## B4DI63 Mimecan, Homo sapiens

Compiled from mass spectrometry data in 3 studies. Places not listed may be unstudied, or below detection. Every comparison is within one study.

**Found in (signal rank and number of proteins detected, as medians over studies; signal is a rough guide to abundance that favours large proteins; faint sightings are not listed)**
- mitral valve  no. 13 of 780 (1 study)
- craniopharyngioma  no. 220 of 5300 (1 study)
- gingival fibroblasts (Homo sapiens with Human alphaherpesvirus 1)  no. 3100 of 5200 (1 study)

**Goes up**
- HSV-1 infection 72 h vs 0 h [human gingival fibroblasts cultured in vitro]: 3.4-fold (n=3)